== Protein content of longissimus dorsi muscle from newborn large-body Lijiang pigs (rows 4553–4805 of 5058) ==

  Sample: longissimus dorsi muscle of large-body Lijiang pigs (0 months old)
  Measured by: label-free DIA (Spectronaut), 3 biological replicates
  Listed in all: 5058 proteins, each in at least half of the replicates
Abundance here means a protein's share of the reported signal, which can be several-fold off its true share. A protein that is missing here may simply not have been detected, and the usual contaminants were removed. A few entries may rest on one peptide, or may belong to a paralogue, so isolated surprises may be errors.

  CMPK2 – cytidine/uridine monophosphate kinase 2 [ENSSSCP00000009217.4]	6.4 ppm
  FAM168B – family with sequence similarity 168 member B [ENSSSCP00000045557.3]	6.4 ppm
  GRK5 – G protein-coupled receptor kinase 5 [ENSSSCP00000011382.2]	6.4 ppm
  COG2 – component of oligomeric golgi complex 2 [ENSSSCP00000010860.4]	6.4 ppm
  SMG9 – SMG9 nonsense mediated mRNA decay factor [ENSSSCP00000003322.5]	6.4 ppm
  PALS2 – protein associated with LIN7 2, MAGUK p55 family member [ENSSSCP00000017707.4]	6.4 ppm
  GAS7 – growth arrest specific 7 [ENSSSCP00000019071.2]	6.4 ppm
  GADL1 – glutamate decarboxylase like 1 [ENSSSCP00000036503.2]	6.4 ppm
  HMGCS1 – 3-hydroxy-3-methylglutaryl-CoA synthase 1 [ENSSSCP00000017880.4]	6.3 ppm
  GLYCTK – glycerate kinase [ENSSSCP00000012184.2]	6.3 ppm
  GTF3C4 – ral transcription factor IIIC subunit 4 [ENSSSCP00000078318.1]	6.3 ppm
  OTUD7A – OTU deubiquitinase 7A [ENSSSCP00000005210.3]	6.3 ppm
  EHMT2 – euchromatic histone lysine methyltransferase 2 [ENSSSCP00000001517.3]	6.3 ppm
  DIP2B – disco interacting B [ENSSSCP00000059926.1]	6.3 ppm
  EXOSC8 – exosome component 8 [ENSSSCP00000009988.4]	6.3 ppm
  BLOC1S2 – biosis of lysosomal organelles complex 1 subunit 2 [ENSSSCP00000011242.4]	6.3 ppm
  TSPAN14 – tetraspanin 14 [ENSSSCP00000011029.4]	6.3 ppm
  PWP1 – PWP1 homolog, endonuclein [ENSSSCP00000000168.4]	6.3 ppm
  OARD1 – O-acyl-ADP-ribose deacylase 1 [ENSSSCP00000022125.1]	6.3 ppm
  ATP1A3 – ATPase Na+/K+ transporting subunit alpha 3 [ENSSSCP00000068425.2]	6.3 ppm
  REPS2 – RALBP1 associated Eps domain containing 2 [ENSSSCP00000028610.2]	6.3 ppm
  UBXN6 – UBX domain protein 6 [ENSSSCP00000014359.5]	6.3 ppm
  DHX29 – DExH-box helicase 29 [ENSSSCP00000023088.3]	6.3 ppm
  TWF1 – twinfilin actin binding protein 1 [ENSSSCP00000000848.2]	6.3 ppm
  DNAJC7 – DnaJ heat shock protein family (Hsp40) member C7 [ENSSSCP00000018458.5]	6.3 ppm
  DNAJC2 – DnaJ heat shock protein family (Hsp40) member C2 [ENSSSCP00000016353.4]	6.3 ppm
  SLAIN2 – SLAIN motif family member 2 [ENSSSCP00000009402.2]	6.2 ppm
  TEX10 – testis expressed 10 [ENSSSCP00000005785.3]	6.2 ppm
  BCAS1 – brain enriched myelin associated protein 1 [ENSSSCP00000007976.3]	6.2 ppm
  POLR3C – RNA polymerase III subunit C [ENSSSCP00000007135.3]	6.2 ppm
  EXOSC10 – exosome component 10 [ENSSSCP00000003698.5]	6.2 ppm
  IPO11 – importin 11 [ENSSSCP00000017946.4]	6.2 ppm
  YLPM1 – YLP motif containing 1 [ENSSSCP00000002569.3]	6.2 ppm
  KCNMA1 – potassium calcium-activated channel subfamily M alpha 1 [ENSSSCP00000047304.2]	6.2 ppm
  RBCK1 – RANBP2-type and C3HC4-type zinc finger containing 1 [ENSSSCP00000007674.3]	6.2 ppm
  CADM1 – cell adhesion molecule 1 [ENSSSCP00000015987.4]	6.2 ppm
  VAC14 – VAC14 component of PIKFYVE complex [ENSSSCP00000002945.3]	6.2 ppm
  FBXO6 – F-box protein 6 [ENSSSCP00000026716.4]	6.2 ppm
  PPIG – peptidylprolyl isomerase G [ENSSSCP00000039665.2]	6.2 ppm
  STAT6 – signal transducer and activator of transcription 6 [ENSSSCP00000019659.2]	6.2 ppm
  PHIP – pleckstrin homology domain interacting protein [ENSSSCP00000004824.4]	6.1 ppm
  ITGB3 – integrin subunit beta 3 [ENSSSCP00000029145.1]	6.1 ppm
  TRIM25 – tripartite motif containing 25 [ENSSSCP00000067922.1]	6.1 ppm
  GPN1 – GPN-loop GTPase 1 [ENSSSCP00000009111.4]	6.1 ppm
  SHC1 – SHC adaptor protein 1 [ENSSSCP00000006968.3]	6.1 ppm
  PCID2 – PCI domain containing 2 [ENSSSCP00000010204.4]	6.1 ppm
  ANKRD28 – ankyrin repeat domain 28 [ENSSSCP00000011944.4]	6.1 ppm
  TIA1 – TIA1 cytotoxic granule associated RNA binding protein [ENSSSCP00000026866.3]	6.1 ppm
  RBM26 – RNA binding motif protein 26 [ENSSSCP00000010124.4]	6.1 ppm
  COQ10A – coenzyme Q10A [ENSSSCP00000024531.2]	6.1 ppm
  COG6 – component of oligomeric golgi complex 6 [ENSSSCP00000009999.4]	6.1 ppm
  HAT1 – histone acetyltransferase 1 [ENSSSCP00000016904.5]	6 ppm
  QRSL1 – glutaminyl-tRNA amidotransferase subunit QRSL1 [ENSSSCP00000046713.2]	6 ppm
  FBXO30 – F-box protein 30 [ENSSSCP00000046839.1]	6 ppm
  BAIAP2 – BAR/IMD domain containing adaptor protein 2 [ENSSSCP00000018161.3]	6 ppm
  ENSSSCP00000003635.3	6 ppm
  YIPF6 – Yip1 domain family member 6 [ENSSSCP00000013638.2]	6 ppm
  ERBB2 – erb-b2 receptor tyrosine kinase 2 [ENSSSCP00000018545.4]	6 ppm
  GATAD2B – GATA zinc finger domain containing 2B [ENSSSCP00000046124.2]	6 ppm
  RDH11 – retinol dehydrogenase 11 [ENSSSCP00000002493.4]	6 ppm
  SLC4A1AP – solute carrier family 4 member 1 adaptor protein [ENSSSCP00000009114.4]	6 ppm
  FTSJ3 – FtsJ RNA 2'-O-methyltransferase 3 [ENSSSCP00000018316.3]	6 ppm
  PCDHGA4 – protocadherin gamma subfamily A, 4 [ENSSSCP00000048661.1]	6 ppm
  SLC35F6 – solute carrier family 35 member F6 [ENSSSCP00000009127.2]	6 ppm
  TIGAR – TP53 induced glycolysis regulatory phosphatase [ENSSSCP00000021128.2]	6 ppm
  GGA2 – golgi associated, gamma adaptin ear containing, ARF binding protein 2 [ENSSSCP00000011511.4]	6 ppm
  MRPL17 – mitochondrial ribosomal protein L17 [ENSSSCP00000027865.1]	6 ppm
  MUL1 – mitochondrial E3 ubiquitin protein ligase 1 [ENSSSCP00000023363.2]	5.9 ppm
  PNO1 – partner of NOB1 homolog [ENSSSCP00000051725.1]	5.9 ppm
  ENSSSCP00000026594.4 – cytochrome c oxidase assembly factor 1	5.9 ppm
  RECQL – RecQ like helicase [ENSSSCP00000055660.1]	5.9 ppm
  ARFGAP1 – ADP ribosylation factor GTPase activating protein 1 [ENSSSCP00000031462.2]	5.9 ppm
  ENSSSCP00000074721.1	5.9 ppm, seen in 2 of 3
  COBLL1 – cordon-bleu WH2 repeat protein like 1 [ENSSSCP00000023543.3]	5.9 ppm
  DVL1 – dishevelled segment polarity protein 1 [ENSSSCP00000003625.3]	5.9 ppm
  RPF2 – ribosome production factor 2 homolog [ENSSSCP00000033127.2]	5.9 ppm
  KIFBP – kinesin family binding protein [ENSSSCP00000010926.2]	5.9 ppm
  FAT4 – FAT atypical cadherin 4 [ENSSSCP00000078406.1]	5.9 ppm
  MIOS – meiosis regulator for oocyte development [ENSSSCP00000035285.2]	5.9 ppm
  TAF8 – TATA-box binding protein associated factor 8 [ENSSSCP00000024365.2]	5.9 ppm
  SLU7 – SLU7 homolog, splicing factor [ENSSSCP00000018045.2]	5.9 ppm
  TMEM209 – transmembrane protein 209 [ENSSSCP00000017547.3]	5.9 ppm
  RAB28 – RAB28, member RAS onco family [ENSSSCP00000009308.5]	5.9 ppm
  DDX41 – DEAD-box helicase 41 [ENSSSCP00000042103.3]	5.9 ppm
  PGLYRP2 – peptidoglycan recognition protein 2 [ENSSSCP00000022015.3]	5.9 ppm
  TP53BP1 – tumor protein p53 binding protein 1 [ENSSSCP00000037159.2]	5.9 ppm
  STAG2 – stromal antigen 2 [ENSSSCP00000029979.3]	5.9 ppm
  IGSF8 – immunoglobulin superfamily member 8 [ENSSSCP00000006815.3]	5.8 ppm
  RPRD1A – regulation of nuclear pre-mRNA domain containing 1A [ENSSSCP00000054751.3]	5.8 ppm
  NUB1 – negative regulator of ubiquitin like proteins 1 [ENSSSCP00000017418.4]	5.8 ppm
  WAPL – WAPL cohesin release factor [ENSSSCP00000033330.2]	5.8 ppm
  SAMHD1 – SAM and HD domain containing deoxynucleoside triphosphate triphosphohydrolase 1 [ENSSSCP00000023070.2]	5.8 ppm
  SPINDOC – spindlin interactor and repressor of chromatin binding [ENSSSCP00000013875.3]	5.8 ppm
  PLAT – plasminogen activator, tissue type [ENSSSCP00000007494.3]	5.8 ppm
  PXK – PX domain containing serine/threonine kinase like [ENSSSCP00000012227.5]	5.8 ppm
  ENPP2 – ectonucleotide pyrophosphatase/phosphodiesterase 2 [ENSSSCP00000006410.4]	5.8 ppm
  WDR43 – WD repeat domain 43 [ENSSSCP00000023402.3]	5.8 ppm
  CEP68 – centrosomal protein 68 [ENSSSCP00000008923.4]	5.7 ppm
  TSEN34 – tRNA splicing endonuclease subunit 34 [ENSSSCP00000003544.5]	5.7 ppm
  STK11 – serine/threonine kinase 11 [ENSSSCP00000014278.4]	5.7 ppm
  TMEM231 – transmembrane protein 231 [ENSSSCP00000002923.3]	5.7 ppm
  ZC3H7A – zinc finger CCCH-type containing 7A [ENSSSCP00000008428.3]	5.7 ppm
  ALG12 – ALG12 alpha-1,6-mannosyltransferase [ENSSSCP00000001048.5]	5.7 ppm
  CSTF1 – cleavage stimulation factor subunit 1 [ENSSSCP00000054983.1]	5.7 ppm
  PLOD2 – procollagen-lysine,2-oxoglutarate 5-dioxygenase 2 [ENSSSCP00000012459.4]	5.7 ppm
  STX18 – syntaxin 18 [ENSSSCP00000056371.1]	5.7 ppm
  POLR3A – RNA polymerase III subunit A [ENSSSCP00000011013.4]	5.7 ppm
  SNCA – synuclein alpha [ENSSSCP00000053323.3]	5.7 ppm
  MED10 – mediator complex subunit 10 [ENSSSCP00000018123.3]	5.6 ppm
  COG4 – component of oligomeric golgi complex 4 [ENSSSCP00000022731.3]	5.6 ppm
  SLC25A22 – solute carrier family 25 member 22 [ENSSSCP00000013654.2]	5.6 ppm
  PDE4A – phosphodiesterase 4A [ENSSSCP00000014497.2]	5.6 ppm
  ASCC3 – activating signal cointegrator 1 complex subunit 3 [ENSSSCP00000004701.3]	5.6 ppm
  PLIN1 – perilipin 1 [ENSSSCP00000002018.3]	5.6 ppm
  BCAR1 – BCAR1 scaffold protein, Cas family member [ENSSSCP00000032063.3]	5.6 ppm
  ENSSSCP00000038191.1 – ral transcription factor IIIC subunit 5	5.6 ppm
  C8A – complement C8 alpha chain [ENSSSCP00000004152.3]	5.6 ppm
  TBC1D5 – TBC1 domain family member 5 [ENSSSCP00000046266.3]	5.6 ppm
  MRPL20 – mitochondrial ribosomal protein L20 [ENSSSCP00000035117.1]	5.6 ppm
  AGBL1 – AGBL carboxypeptidase 1 [ENSSSCP00000074870.1]	5.6 ppm
  MAP2 – microtubule associated protein 2 [ENSSSCP00000017110.4]	5.6 ppm
  ANTXR1 – ANTXR cell adhesion molecule 1 [ENSSSCP00000008903.4]	5.6 ppm
  NCK2 – NCK adaptor protein 2 [ENSSSCP00000042553.1]	5.6 ppm
  INTS1 – integrator complex subunit 1 [ENSSSCP00000008071.5]	5.5 ppm
  CNEP1R1 – CTD nuclear envelope phosphatase 1 regulatory subunit 1 [ENSSSCP00000061261.2]	5.5 ppm
  DMAP1 – DNA methyltransferase 1 associated protein 1 [ENSSSCP00000049749.1]	5.5 ppm
  SRPK1 – SRSF protein kinase 1 [ENSSSCP00000034739.2]	5.5 ppm
  ESRRA – estrogen related receptor alpha [ENSSSCP00000013855.3]	5.5 ppm
  PRORP – protein only RNase P catalytic subunit [ENSSSCP00000002131.5]	5.5 ppm
  ARID1A – AT-rich interaction domain 1A [ENSSSCP00000057060.2]	5.5 ppm
  SPTLC2 – serine palmitoyltransferase long chain base subunit 2 [ENSSSCP00000045377.1]	5.5 ppm
  CNOT3 – CCR4-NOT transcription complex subunit 3 [ENSSSCP00000073386.1]	5.5 ppm
  LSMEM1 – leucine rich single-pass membrane protein 1 [ENSSSCP00000044021.1]	5.5 ppm
  ZHX2 – zinc fingers and homeoboxes 2 [ENSSSCP00000026992.3]	5.5 ppm
  FAM169A – family with sequence similarity 169 member A [ENSSSCP00000025621.4]	5.5 ppm
  AIDA – axin interactor, dorsalization associated [ENSSSCP00000011551.2]	5.5 ppm
  GTF2E1 – general transcription factor IIE subunit 1 [ENSSSCP00000081142.1]	5.5 ppm
  FBP1 – Fructose-1,6-bisphosphatase 1 [P00636]	5.5 ppm
  ENSSSCP00000077067.1	5.5 ppm
  ASB4 – ankyrin repeat and SOCS box containing 4 [ENSSSCP00000074082.2]	5.4 ppm
  CDC73 – cell division cycle 73 [ENSSSCP00000011514.3]	5.4 ppm
  PPP1R21 – protein phosphatase 1 regulatory subunit 21 [ENSSSCP00000008990.4]	5.4 ppm
  COL28A1 – collagen type XXVIII alpha 1 chain [ENSSSCP00000016269.4]	5.4 ppm
  ENSSSCP00000040617.1 – bone marrow stromal cell antigen 2	5.4 ppm
  LPIN1 – lipin 1 [ENSSSCP00000024656.4]	5.4 ppm
  C5 – complement C5 [ENSSSCP00000041420.1]	5.4 ppm
  CDC40 – cell division cycle 40 [ENSSSCP00000035509.1]	5.4 ppm
  TEFM – transcription elongation factor, mitochondrial [ENSSSCP00000018795.3]	5.4 ppm
  ENSSSCP00000014864.3	5.4 ppm
  ENSSSCP00000074097.1	5.4 ppm
  WDR3 – WD repeat domain 3 [ENSSSCP00000007174.3]	5.4 ppm
  WDR47 – WD repeat domain 47 [ENSSSCP00000007295.4]	5.4 ppm
  MAP1A – microtubule associated protein 1A [ENSSSCP00000005070.3]	5.3 ppm
  RBSN – rabenosyn, RAB effector [ENSSSCP00000048134.1]	5.3 ppm
  RBM7 – RNA binding motif protein 7 [ENSSSCP00000028196.1]	5.3 ppm
  MED8 – mediator complex subunit 8 [ENSSSCP00000004262.3]	5.3 ppm
  TRAF2 – TNF receptor associated factor 2 [ENSSSCP00000006248.3]	5.3 ppm
  TJP2 – tight junction protein 2 [ENSSSCP00000005639.3]	5.3 ppm
  NAALADL2 – N-acetylated alpha-linked acidic dipeptidase like 2 [ENSSSCP00000025377.2]	5.3 ppm
  DBR1 – debranching RNA lariats 1 [ENSSSCP00000056429.1]	5.3 ppm
  CD82 – CD82 molecule [ENSSSCP00000019312.3]	5.3 ppm
  NEBL – nebulette [ENSSSCP00000075749.1]	5.3 ppm
  WDR7 – WD repeat domain 7 [ENSSSCP00000004892.3]	5.3 ppm
  GHDC – GH3 domain containing [ENSSSCP00000018444.3]	5.2 ppm
  BRD3 – bromodomain containing 3 [ENSSSCP00000006159.3]	5.2 ppm
  FHIP1A – FHF complex subunit HOOK interacting protein 1A [ENSSSCP00000025415.3]	5.2 ppm
  TMLHE – trimethyllysine hydroxylase, epsilon [ENSSSCP00000013615.3]	5.2 ppm
  CYRIA – CYFIP related Rac1 interactor A [ENSSSCP00000009186.2]	5.2 ppm
  TNS3 – tensin 3 [ENSSSCP00000017715.4]	5.2 ppm
  TFIP11 – Tuftelin-interacting protein 11 [Q06AK6]	5.2 ppm
  ABCA8 – ATP binding cassette subfamily A member 8 [ENSSSCP00000019463.3]	5.2 ppm
  PIGT – phosphatidylinositol glycan anchor biosynthesis class T [ENSSSCP00000007881.3]	5.2 ppm
  NCOR1 – nuclear receptor corepressor 1 [ENSSSCP00000062879.2]	5.2 ppm
  NOPCHAP1 – NOP protein chaperone 1 [ENSSSCP00000047302.1]	5.2 ppm
  SHARPIN – SHANK associated RH domain interactor [ENSSSCP00000006323.4]	5.1 ppm
  DDX56 – DEAD-box helicase 56 [ENSSSCP00000017735.3]	5.1 ppm, seen in 2 of 3
  RGL2 – ral guanine nucleotide dissociation stimulator like 2 [ENSSSCP00000001635.5]	5.1 ppm
  KTI12 – KTI12 chromatin associated homolog [ENSSSCP00000063716.1]	5.1 ppm
  IGF2BP3 – insulin like growth factor 2 mRNA binding protein 3 [ENSSSCP00000040744.2]	5.1 ppm
  MIB1 – MIB E3 ubiquitin protein ligase 1 [ENSSSCP00000036554.1]	5.1 ppm
  WAC – WW domain containing adaptor with coiled-coil [ENSSSCP00000011747.2]	5.1 ppm
  PIGR – polymeric immunoglobulin receptor [ENSSSCP00000016593.6]	5.1 ppm, seen in 2 of 3
  SELENOW – selenoprotein W [ENSSSCP00000045228.2]	5.1 ppm
  GAP43 – growth associated protein 43 [ENSSSCP00000037396.1]	5.1 ppm
  MEPCE – methylphosphate capping enzyme [ENSSSCP00000019259.2]	5.1 ppm
  RSF1 – remodeling and spacing factor 1 [ENSSSCP00000015802.4]	5.1 ppm
  DGUOK – deoxyguanosine kinase [ENSSSCP00000008853.3]	5.1 ppm
  CADM3 – cell adhesion molecule 3 [ENSSSCP00000033904.1]	5.1 ppm
  SLC30A1 – solute carrier family 30 member 1 [ENSSSCP00000057971.1]	5.1 ppm
  HEXIM1 – HEXIM P-TEFb complex subunit 1 [ENSSSCP00000069849.1]	5 ppm
  DNAJC10 – DnaJ heat shock protein family (Hsp40) member C10 [ENSSSCP00000016971.5]	5 ppm
  ADCY2 – adenylate cyclase 2 [ENSSSCP00000018118.3]	5 ppm
  SERPINB9 – serpin family B member 9 [ENSSSCP00000057910.2]	5 ppm
  TMF1 – TATA element modulatory factor 1 [ENSSSCP00000012268.4]	5 ppm
  GTPBP4 – GTP binding protein 4 [ENSSSCP00000024246.1]	5 ppm
  GNE – glucosamine (UDP-N-acetyl)-2-epimerase/N-acetylmannosamine kinase [ENSSSCP00000055990.2]	5 ppm
  ENSSSCP00000042274.2 – microtubule actin crosslinking factor 1	5 ppm
  ENSSSCP00000035995.2 – CAP-Gly domain containing linker protein 2	5 ppm
  ERAL1 – Era like 12S mitochondrial rRNA chaperone 1 [ENSSSCP00000018835.3]	5 ppm
  MCM6 – minichromosome maintenance complex component 6 [ENSSSCP00000037726.1]	5 ppm
  SCAF4 – SR-related CTD associated factor 4 [ENSSSCP00000063541.2]	5 ppm
  UTP15 – UTP15 small subunit processome component [ENSSSCP00000014960.4]	5 ppm
  GFM2 – GTP dependent ribosome recycling factor mitochondrial 2 [ENSSSCP00000014967.5]	5 ppm
  NGFR – nerve growth factor receptor [ENSSSCP00000018596.4]	5 ppm
  ENSSSCP00000019921.3	4.9 ppm
  ATF7 – activating transcription factor 7 [ENSSSCP00000037350.2]	4.9 ppm
  CCNYL1 – cyclin Y like 1 [ENSSSCP00000019373.1]	4.9 ppm
  SETD1A – SET domain containing 1A, histone lysine methyltransferase [ENSSSCP00000008310.4]	4.9 ppm
  NFATC3 – nuclear factor of activated T cells 3 [ENSSSCP00000047112.3]	4.9 ppm, seen in 2 of 3
  PAPOLA – poly(A) polymerase alpha [ENSSSCP00000002712.3]	4.9 ppm
  METTL13 – methyltransferase 13, eEF1A lysine and N-terminal methyltransferase [ENSSSCP00000016415.4]	4.8 ppm
  ARHGEF11 – Rho guanine nucleotide exchange factor 11 [ENSSSCP00000068410.2]	4.8 ppm
  PAXIP1 – PAX interacting protein 1 [ENSSSCP00000022025.3]	4.8 ppm
  PCK2 – phosphoenolpyruvate carboxykinase 2, mitochondrial [ENSSSCP00000002196.4]	4.8 ppm
  POLR2M – RNA polymerase II subunit M [ENSSSCP00000020059.1]	4.8 ppm
  MTPAP – mitochondrial poly(A) polymerase [ENSSSCP00000011752.4]	4.8 ppm
  RNF25 – ring finger protein 25 [ENSSSCP00000021783.2]	4.8 ppm
  SMPDL3B – sphingomyelin phosphodiesterase acid like 3B [ENSSSCP00000003886.3]	4.7 ppm
  MDC1 – mediator of DNA damage checkpoint 1 [ENSSSCP00000065336.2]	4.7 ppm
  MAP4K5 – mitogen-activated protein kinase kinase kinase kinase 5 [ENSSSCP00000057390.3]	4.7 ppm
  IPO8 – importin 8 [ENSSSCP00000055023.1]	4.7 ppm
  RBPMS – RNA binding protein, mRNA processing factor [ENSSSCP00000016792.3]	4.7 ppm
  ZFAND1 – zinc finger AN1-type containing 1 [ENSSSCP00000020876.4]	4.7 ppm
  ALG3 – ALG3 alpha-1,3- mannosyltransferase [ENSSSCP00000026367.3]	4.7 ppm
  ZBTB20 – zinc finger and BTB domain containing 20 [ENSSSCP00000033410.2]	4.7 ppm
  ZMYND8 – zinc finger MYND-type containing 8 [ENSSSCP00000007942.5]	4.7 ppm
  EPHB2 – EPH receptor B2 [ENSSSCP00000003828.4]	4.7 ppm
  RCOR3 – REST corepressor 3 [ENSSSCP00000022996.4]	4.6 ppm
  BIRC6 – baculoviral IAP repeat containing 6 [ENSSSCP00000009078.4]	4.6 ppm
  NEDD1 – NEDD1 gamma-tubulin ring complex targeting factor [ENSSSCP00000046414.2]	4.6 ppm
  RRP1 – ribosomal RNA processing 1 [ENSSSCP00000045889.1]	4.6 ppm
  S100A8 – S100 calcium binding protein A8 [ENSSSCP00000030286.2]	4.6 ppm
  PKLR – pyruvate kinase L/R [ENSSSCP00000036804.2]	4.6 ppm
  DHRS1 – dehydrogenase/reductase 1 [ENSSSCP00000002177.2]	4.6 ppm
  VPS41 – VPS41 subunit of HOPS complex [ENSSSCP00000017767.4]	4.6 ppm
  ANKRD13A – ankyrin repeat domain 13A [ENSSSCP00000041625.1]	4.6 ppm
  ABHD4 – abhydrolase domain containing 4, N-acyl phospholipase B [ENSSSCP00000002241.4]	4.5 ppm
  ENSSSCP00000021148.3	4.5 ppm
  ENSSSCP00000078493.1	4.5 ppm, seen in 2 of 3
  AAAS – aladin WD repeat nucleoporin [ENSSSCP00000000283.3]	4.5 ppm
  PKP4 – plakophilin 4 [ENSSSCP00000016827.4]	4.5 ppm
  ENSSSCP00000079393.1	4.5 ppm
  CRTC3 – CREB regulated transcription coactivator 3 [ENSSSCP00000034536.1]	4.5 ppm
  PLEKHA2 – pleckstrin homology domain containing A2 [ENSSSCP00000049430.2]	4.5 ppm
  EHBP1 – EH domain binding protein 1 [ENSSSCP00000019933.4]	4.5 ppm
  TMEM245 – transmembrane protein 245 [ENSSSCP00000005839.4]	4.4 ppm
  PRKAG3 – protein kinase AMP-activated non-catalytic subunit gamma 3 [ENSSSCP00000017163.3]	4.4 ppm
  USP4 – ubiquitin specific peptidase 4 [ENSSSCP00000046329.3]	4.4 ppm
  MEST – mesoderm specific transcript [ENSSSCP00000017539.4]	4.4 ppm
  SSC5D – scavenger receptor cysteine rich family member with 5 domains [ENSSSCP00000039984.2]	4.4 ppm
  ENSSSCP00000075165.1	4.4 ppm
  PKIG – cAMP-dependent protein kinase inhibitor gamma [Q7YQJ4]	4.4 ppm
  CDC42BPB – CDC42 binding protein kinase beta [ENSSSCP00000002731.3]	4.4 ppm